# Supt4h1 (SPT4 homolog, DSIF elongation factor subunit) in Rattus norvegicus

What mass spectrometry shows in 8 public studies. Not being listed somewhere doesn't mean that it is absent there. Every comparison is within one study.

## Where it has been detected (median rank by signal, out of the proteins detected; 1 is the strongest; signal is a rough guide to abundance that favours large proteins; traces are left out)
glomerulus	#1000 of 6200 (1 study)
kidney tubules	#1400 of 5900 (1 study)
PC12 cells	#1300 of 3900 (1 study)
cardiomyocytes	#1700 of 4000 (1 study)
lung	#2400 of 5100 (1 study)
kidney	#2700 of 6500 (2 studies, 2500 to 2900)
submandibular gland	#2300 of 4700 (1 study)
frontal cortex	#2800 of 6700 (1 study)
INS-1E cells	#3800 of 10000 (1 study)

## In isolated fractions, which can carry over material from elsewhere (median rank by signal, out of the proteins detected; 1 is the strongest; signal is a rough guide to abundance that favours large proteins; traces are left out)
INS-1E cells, nucleus	#2300 of 9300 (1 study)

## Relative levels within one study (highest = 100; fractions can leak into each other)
testis 100, lung 33, kidney 25, skeletal muscle 15
fractions of INS-1E cells: nucleus 100, cytoplasm 61, whole 45, membranes 20

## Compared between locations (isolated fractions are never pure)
membrane fraction vs total lysate [Rattus norvegicus INS-1E cells]: 2.5x lower (n=3)
nucleus vs total lysate [Rattus norvegicus INS-1E cells]: 2x higher (n=3)
testis vs kidney [Rattus norvegicus]: 3.9x higher (n=4)